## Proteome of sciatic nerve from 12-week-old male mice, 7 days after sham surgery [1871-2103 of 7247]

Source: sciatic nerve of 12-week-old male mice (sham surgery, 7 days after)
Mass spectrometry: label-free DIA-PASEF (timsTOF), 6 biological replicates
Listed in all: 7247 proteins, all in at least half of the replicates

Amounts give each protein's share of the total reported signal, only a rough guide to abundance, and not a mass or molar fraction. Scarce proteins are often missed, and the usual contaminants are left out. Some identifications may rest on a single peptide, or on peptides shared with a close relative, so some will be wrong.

Clptm1 (Putative lipid scramblase CLPTM1): 69 ppm; Git1 (ARF GTPase-activating protein GIT1): 69 ppm; Hmga1 (High mobility group protein HMG-I/HMG-Y): 69 ppm; Phyhipl (Phytanoyl-CoA hydroxylase-interacting protein-like): 69 ppm; Slc25a10 (Mitochondrial dicarboxylate carrier): 69 ppm; Chdh (Choline dehydrogenase, mitochondrial): 68 ppm; Chm (Rab proteins geranylgeranyltransferase component A 1): 68 ppm; Ablim1 (Actin-binding LIM protein 1): 68 ppm; Tbcd (Tubulin-specific chaperone D): 68 ppm; Ipo7 (Importin-7): 68 ppm; Coasy (Bifunctional coenzyme A synthase): 68 ppm; Aox3/Xdh (Aldehyde oxidase 3): 68 ppm.
Ado (2-aminoethanethiol dioxygenase): 68 ppm; Czib (CXXC motif containing zinc binding protein): 68 ppm; Ndufb5 (NADH dehydrogenase [ubiquinone] 1 beta subcomplex subunit 5, mitochondrial): 68 ppm; Colgalt1 (Procollagen galactosyltransferase 1): 68 ppm; Ap1g1 (AP-1 complex subunit gamma-1): 68 ppm; Gab1 (GRB2-associated-binding protein 1): 68 ppm; Hmgcs2 (Hydroxymethylglutaryl-CoA synthase, mitochondrial): 68 ppm; Plxna1 (Plexin-A1): 68 ppm; Psmb8 (Proteasome subunit beta type-8): 68 ppm; Kif2a (Kinesin-like protein KIF2A): 68 ppm; Snrpd1 (Small nuclear ribonucleoprotein Sm D1): 68 ppm; Vamp1 (Vesicle-associated membrane protein 1): 68 ppm.
Acot9 (Acyl-coenzyme A thioesterase 9, mitochondrial): 68 ppm; Dbt (Lipoamide acyltransferase component of branched-chain alpha-keto acid dehydrogenase complex, mitochondrial): 68 ppm; Cdh13 (Cadherin-13): 68 ppm; Nmral1 (NmrA-like family domain-containing protein 1): 68 ppm; Actr1b (Beta-centractin): 68 ppm; Opa1 (Dynamin-like GTPase OPA1, mitochondrial): 68 ppm; Gas7 (Growth arrest-specific protein 7): 68 ppm; Mpst (3-mercaptopyruvate sulfurtransferase): 67 ppm; Ptgfrn (Prostaglandin F2 receptor negative regulator): 67 ppm; Faf2 (FAS-associated factor 2): 67 ppm; Bzw2: 67 ppm; Atp6v1d (V-type proton ATPase subunit D): 67 ppm.
Ethe1 (Persulfide dioxygenase ETHE1, mitochondrial): 67 ppm; RtcA (RNA 3'-terminal phosphate cyclase): 67 ppm; Macf1: 67 ppm; Clint1 (Clathrin interactor 1): 67 ppm; Tnpo1/Tnpo2 (Transportin-1): 67 ppm; Agk (Acylglycerol kinase, mitochondrial): 67 ppm; Ide (Insulin-degrading enzyme): 67 ppm; Aldh3b1/Aldh3b2/Aldh3b3 (Aldehyde dehydrogenase family 3 member B1): 67 ppm; Hspb8 (Heat shock protein beta-8): 67 ppm; Scamp2 (Secretory carrier-associated membrane protein 2): 67 ppm; Mgst3 (Glutathione S-transferase 3, mitochondrial): 67 ppm; Prmt1 (Protein arginine N-methyltransferase 1): 67 ppm.
Dync1i1 (Cytoplasmic dynein 1 intermediate chain 1): 67 ppm; Arfip1 (Arfaptin-1): 67 ppm; Vps4a/Vps4b (Vacuolar protein sorting-associated protein 4A): 67 ppm; Fkbp1b (Peptidyl-prolyl cis-trans isomerase FKBP1B): 67 ppm; Sntb2 (Beta-2-syntrophin): 67 ppm; Gaa (Lysosomal alpha-glucosidase): 67 ppm; Stoml2 (Stomatin-like protein 2, mitochondrial): 66 ppm; Agfg1 (Arf-GAP domain and FG repeat-containing protein 1): 66 ppm; Ndufa11 (NADH dehydrogenase [ubiquinone] 1 alpha subcomplex subunit 11): 66 ppm; Prmt5 (Protein arginine N-methyltransferase 5): 66 ppm; Ptbp3 (Polypyrimidine tract-binding protein 3): 66 ppm; Hnrnpul1 (Heterogeneous nuclear ribonucleoprotein U-like protein 1): 66 ppm.
Gpd2 (Glycerol-3-phosphate dehydrogenase, mitochondrial): 66 ppm; Snx7 (Sorting nexin-7): 66 ppm; Ubap2l (Ubiquitin-associated protein 2-like): 66 ppm; Pon3 (Serum paraoxonase/lactonase 3): 66 ppm; Cpn2 (Carboxypeptidase N subunit 2): 66 ppm; Adam23 (Disintegrin and metalloproteinase domain-containing protein 23): 66 ppm; Mecp2 (Methyl-CpG-binding protein 2): 66 ppm; Hmgn2 (Non-histone chromosomal protein HMG-17): 66 ppm; Iah1 (Isoamyl acetate-hydrolyzing esterase 1 homolog): 65 ppm; Hebp2 (Heme-binding protein 2): 65 ppm; Apoa2 (Apolipoprotein A-II): 65 ppm; Dctn3 (Dynactin subunit 3): 65 ppm.
Ttl (Tubulin--tyrosine ligase): 65 ppm; Ostc (Oligosaccharyltransferase complex subunit OSTC): 65 ppm; Lmnb2 (Lamin-B2): 65 ppm; Sumo1 (Small ubiquitin-related modifier 1): 65 ppm; Ubxn1 (UBX domain-containing protein 1): 65 ppm; Numa1 (Nuclear mitotic apparatus protein 1): 65 ppm; Uap1 (UDP-N-acetylhexosamine pyrophosphorylase): 65 ppm; Bzw1 (eIF5-mimic protein 2): 65 ppm; Ppp1cc (Serine/threonine-protein phosphatase PP1-gamma catalytic subunit): 65 ppm; Serpina10 (Protein Z-dependent protease inhibitor): 65 ppm; Tmed4 (Transmembrane emp24 domain-containing protein 4): 65 ppm; Vps25 (Vacuolar protein-sorting-associated protein 25): 65 ppm.
Ndufs6 (NADH dehydrogenase [ubiquinone] iron-sulfur protein 6, mitochondrial): 65 ppm; Serinc5 (Serine incorporator 5): 64 ppm; Parp3 (Protein mono-ADP-ribosyltransferase PARP3): 64 ppm; Galm (Galactose mutarotase): 64 ppm; Dffa (DNA fragmentation factor subunit alpha): 64 ppm; Cadm1 (Cell adhesion molecule 1): 64 ppm; Ndufaf2 (NADH dehydrogenase [ubiquinone] 1 alpha subcomplex assembly factor 2): 64 ppm; Ube2o ((E3-independent) E2 ubiquitin-conjugating enzyme UBE2O): 64 ppm; Cul4b (Cullin-4B): 64 ppm; Matn2 (Matrilin-2): 64 ppm; Sypl1 (Synaptophysin-like protein 1): 64 ppm; Ndufb1 (NADH dehydrogenase [ubiquinone] 1 beta subcomplex subunit 1): 64 ppm.
F11r (Junctional adhesion molecule A): 64 ppm; Rab8a (Ras-related protein Rab-8A): 64 ppm; Capn5 (Calpain-5): 64 ppm; Bag3 (BAG family molecular chaperone regulator 3): 64 ppm; Calca: 64 ppm; Clec10a (C-type lectin domain family 10 member A): 64 ppm; Cacna2d1 (Voltage-dependent calcium channel subunit alpha-2/delta-1): 64 ppm; Clasp2 (CLIP-associating protein 2): 64 ppm; Mov10 (Putative helicase MOV-10): 64 ppm; Ttc38 (Tetratricopeptide repeat protein 38): 64 ppm; Dctn4 (Dynactin subunit 4): 64 ppm; Actr10 (Actin-related protein 10): 64 ppm.
Aimp1 (Aminoacyl tRNA synthase complex-interacting multifunctional protein 1): 64 ppm; Thnsl2 (Threonine synthase-like 2): 63 ppm; Rigi (Antiviral innate immune response receptor RIG-I): 63 ppm; Smurf1 (E3 ubiquitin-protein ligase SMURF1): 63 ppm, seen in 4 of 6; Prpf8 (Pre-mRNA-processing-splicing factor 8): 63 ppm; Psmd7 (26S proteasome non-ATPase regulatory subunit 7): 63 ppm; Bpgm (Bisphosphoglycerate mutase): 63 ppm; Celf2 (CUGBP Elav-like family member 2): 63 ppm; Arpc1a (Actin-related protein 2/3 complex subunit 1A): 63 ppm; Rnps1 (RNA-binding protein with serine-rich domain 1): 63 ppm; P3h1 (Prolyl 3-hydroxylase 1): 63 ppm; Chmp1b1/Chmp1b2 (Charged multivesicular body protein 1B1): 63 ppm.
Ppp3cb (Serine/threonine-protein phosphatase 2B catalytic subunit beta isoform): 63 ppm; C4bpa (C4b-binding protein): 63 ppm; Zc2hc1a (Zinc finger C2HC domain-containing protein 1A): 63 ppm; Ndufb6 (NADH dehydrogenase [ubiquinone] 1 beta subcomplex subunit 6): 63 ppm; Prrc1 (Protein PRRC1): 63 ppm; Slc1a5 (Neutral amino acid transporter B(0)): 63 ppm; Tjp1 (Tight junction protein 1): 63 ppm; U2af2 (Splicing factor U2AF 65 kDa subunit): 63 ppm; Marcksl1 (MARCKS-related protein): 63 ppm; Dhfr (Dihydrofolate reductase): 63 ppm; Pccb (Propionyl-CoA carboxylase beta chain, mitochondrial): 63 ppm; Pdhx (Pyruvate dehydrogenase protein X component, mitochondrial): 63 ppm.
Erg28 (Ergosterol biosynthetic protein 28 homolog): 63 ppm; Npc1 (NPC intracellular cholesterol transporter 1): 63 ppm; Casp3 (Caspase-3): 63 ppm; Smc1a (Structural maintenance of chromosomes protein 1A): 63 ppm; Inmt (Indolethylamine N-methyltransferase): 62 ppm; Nek7 (Serine/threonine-protein kinase Nek7): 62 ppm; H2-Aa: 62 ppm; Lzic (Protein LZIC): 62 ppm; Uqcr10 (Cytochrome b-c1 complex subunit 9): 62 ppm; Filip1 (Filamin-A-interacting protein 1): 62 ppm; Lypla2 (Acyl-protein thioesterase 2): 62 ppm; Naa15 (N-alpha-acetyltransferase 15, NatA auxiliary subunit): 62 ppm.
Suclg2 (Succinate--CoA ligase [GDP-forming] subunit beta, mitochondrial): 62 ppm; Mccc1 (Methylcrotonoyl-CoA carboxylase subunit alpha, mitochondrial): 62 ppm; Mrc2 (C-type mannose receptor 2): 62 ppm; Ptprj (Receptor-type tyrosine-protein phosphatase eta): 62 ppm; Atp2b2 (Plasma membrane calcium-transporting ATPase 2): 62 ppm; Prkra (Interferon-inducible double-stranded RNA-dependent protein kinase activator A): 62 ppm; Arhgap17 (Rho GTPase-activating protein 17): 62 ppm; Bag5 (BAG family molecular chaperone regulator 5): 62 ppm; Prkcd (Protein kinase C delta type): 62 ppm; Apeh (Acylamino-acid-releasing enzyme): 62 ppm; Kif5c (Kinesin heavy chain isoform 5C): 62 ppm; Isoc1 (Isochorismatase domain-containing protein 1): 62 ppm.
Lgals3bp (Galectin-3-binding protein): 62 ppm; Timm50 (Mitochondrial import inner membrane translocase subunit TIM50): 62 ppm; Slk (STE20-like serine/threonine-protein kinase): 62 ppm; Pf4 (Platelet factor 4): 62 ppm; Mfap4 (Microfibril-associated glycoprotein 4): 62 ppm; Elmo1/Elmo2 (Engulfment and cell motility protein 1): 62 ppm; Rtkn (Rhotekin): 61 ppm; Gstm7 (Glutathione S-transferase Mu 7): 61 ppm; Pltp (Phospholipid transfer protein): 61 ppm; Ccdc6 (Coiled-coil domain-containing protein 6): 61 ppm; Fmo2 (Dimethylaniline monooxygenase [N-oxide-forming] 2): 61 ppm; Mustn1 (Musculoskeletal embryonic nuclear protein 1): 61 ppm.
Appl1 (DCC-interacting protein 13-alpha): 61 ppm; Dgkz (Diacylglycerol kinase zeta): 61 ppm; Myg1 (MYG1 exonuclease): 61 ppm; Cpt1a (Carnitine O-palmitoyltransferase 1, liver isoform): 61 ppm; FAM120A (Constitutive coactivator of PPAR-gamma-like protein 1): 61 ppm; Rbm14 (RNA-binding protein 14): 61 ppm; Hint3 (Adenosine 5'-monophosphoramidase HINT3): 61 ppm; Atl1 (Atlastin-1): 61 ppm; Mpdz (Multiple PDZ domain protein): 61 ppm; Tpsb2 (Tryptase beta-2): 61 ppm; Nedd8 (Ubiquitin-like protein NEDD8): 61 ppm; Rbbp9 (Serine hydrolase RBBP9): 61 ppm.
Oplah (5-oxoprolinase): 61 ppm; Luc7l2 (Putative RNA-binding protein Luc7-like 2): 61 ppm; Pcp4l1 (Purkinje cell protein 4-like protein 1): 61 ppm; Thbs3 (Thrombospondin-3): 61 ppm; Abcd3 (ATP-binding cassette sub-family D member 3): 61 ppm; Pcbd1 (Pterin-4-alpha-carbinolamine dehydratase): 61 ppm; Kank2 (KN motif and ankyrin repeat domain-containing protein 2): 60 ppm; Myo18a (Unconventional myosin-XVIIIa): 60 ppm; Csnk2b (Casein kinase II subunit beta): 60 ppm; Smoc2 (SPARC-related modular calcium-binding protein 2): 60 ppm; Ube2d3 (Ubiquitin-conjugating enzyme E2 D3): 60 ppm, seen in 5 of 6; Ormdl2/Ormdl3 (ORM1-like protein 2): 60 ppm, seen in 5 of 6.
H2-Ab1: 60 ppm; Rab22a/Rab31 (Ras-related protein Rab-22A): 60 ppm; Alad (Delta-aminolevulinic acid dehydratase): 60 ppm; Me2 (NAD-dependent malic enzyme, mitochondrial): 60 ppm; Procr (Endothelial protein C receptor): 60 ppm; Ppp1r21 (Protein phosphatase 1 regulatory subunit 21): 60 ppm; Ano6 (Anoctamin-6): 60 ppm; Scamp3 (Secretory carrier-associated membrane protein 3): 60 ppm; Dab2 (Disabled homolog 2): 60 ppm; Ilf3 (Interleukin enhancer-binding factor 3): 60 ppm; Impdh2 (Inosine-5'-monophosphate dehydrogenase 2): 60 ppm; Pck2 (Phosphoenolpyruvate carboxykinase [GTP], mitochondrial): 60 ppm.
Nif3l1 (NIF3-like protein 1): 60 ppm; Gpc6 (Glypican-6): 60 ppm; Ifit1 (Antiviral innate immune response effector IFIT1): 60 ppm; Gclc (Glutamate--cysteine ligase catalytic subunit): 60 ppm; Eci2/Eci3 (Enoyl-CoA delta isomerase 2): 60 ppm; Ipo4 (Importin-4): 60 ppm; Fntb (Protein farnesyltransferase subunit beta): 60 ppm; Trappc6b (Trafficking protein particle complex subunit 6B): 59 ppm; Cst3 (Cystatin-C): 59 ppm; Fdxr (NADPH:adrenodoxin oxidoreductase, mitochondrial): 59 ppm; Ica: 59 ppm; Prkar2a (cAMP-dependent protein kinase type II-alpha regulatory subunit): 59 ppm.
Ap3b2 (AP-3 complex subunit beta-2): 59 ppm; Rdh11 (Retinol dehydrogenase 11): 59 ppm; Fxyd1 (Phospholemman): 59 ppm; Gnal (Guanine nucleotide-binding protein G(olf) subunit alpha): 59 ppm; Eif4e (Eukaryotic translation initiation factor 4E): 59 ppm; Uba5 (Ubiquitin-like modifier-activating enzyme 5): 59 ppm; Mdp1 (Magnesium-dependent phosphatase 1): 59 ppm; Prkaa1 (5'-AMP-activated protein kinase catalytic subunit alpha-1): 59 ppm; Eif2s2 (Eukaryotic translation initiation factor 2 subunit 2): 59 ppm; Sigmar1 (Sigma non-opioid intracellular receptor 1): 59 ppm; Mup20 (Major urinary protein 20): 59 ppm; Usp7 (Ubiquitin carboxyl-terminal hydrolase 7): 59 ppm.
Pcca (Propionyl-CoA carboxylase alpha chain, mitochondrial): 59 ppm; Tmem165 (Putative divalent cation/proton antiporter TMEM165): 59 ppm; Ldah (Lipid droplet-associated hydrolase): 59 ppm; Adam22 (Disintegrin and metalloproteinase domain-containing protein 22): 59 ppm; Ifit3 (Interferon-induced protein with tetratricopeptide repeats 3): 59 ppm.